== Cyp4a14 (Cytochrome P450 4A14) in Rattus norvegicus [P20817] ==

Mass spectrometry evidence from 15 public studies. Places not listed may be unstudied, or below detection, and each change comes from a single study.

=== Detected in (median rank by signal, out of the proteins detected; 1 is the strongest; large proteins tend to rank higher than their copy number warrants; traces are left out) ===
  kidney — #800 of 5100 (4 studies, 290 to 1200)
  primary hepatocytes — #550 of 2200 (1 study)
  liver microtissues — #380 of 880 (1 study)
  liver — #790 of 3300 (9 studies, middle half 780 to 900)
  kidney tubules — #1200 of 5900 (1 study)
  glomerulus — #1700 of 6200 (1 study)

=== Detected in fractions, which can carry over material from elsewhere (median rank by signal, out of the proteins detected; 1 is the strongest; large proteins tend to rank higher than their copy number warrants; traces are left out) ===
  liver, microsomes — #200 of 5400 (1 study)
  kidney, mitochondria — #160 of 810 (1 study)

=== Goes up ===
  2 µM tebufenpyrad (24 h) vs DMSO solvent control — primary rat hepatocytes in culture — 2.4-fold (n=3)

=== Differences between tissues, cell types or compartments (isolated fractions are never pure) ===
  kidney vs lung — Rattus norvegicus — quantified only in kidney (n=8, technical repeats)
  tubules vs glomeruli, after ex vivo perifusion — Rattus norvegicus — 2-fold higher (n=3)
  testis vs liver, both fresh frozen — Rattus norvegicus — quantified only in liver frozen (n=4)